# ptbp1 (Polypyrimidine tract-binding protein 1) in Xenopus tropicalis

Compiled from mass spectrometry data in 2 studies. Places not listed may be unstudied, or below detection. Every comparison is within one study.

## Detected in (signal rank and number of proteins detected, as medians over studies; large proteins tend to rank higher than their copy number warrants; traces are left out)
* toe tip — rank 680 of 2300 (1 study)
* toe tip with claw — rank 720 of 2100 (1 study)
* embryo — rank 780 of 1900 (1 study)
* back skin — rank 860 of 2100 (1 study)